## Candida albicans YMX6 NADH:ubiquinone reductase (non-electrogenic)

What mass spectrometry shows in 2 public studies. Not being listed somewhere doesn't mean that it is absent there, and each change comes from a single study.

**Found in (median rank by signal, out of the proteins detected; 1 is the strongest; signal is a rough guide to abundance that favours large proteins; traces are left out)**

* cultured cells — no. 2900 of 4300 (1 study)

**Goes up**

* Candida albicans SC5314 cells | Lee medium vs YNB minimal medium | 5.1x (n=4)
* Candida albicans cells | 60 min copper stress vs before copper, wild type | 2x (n=2)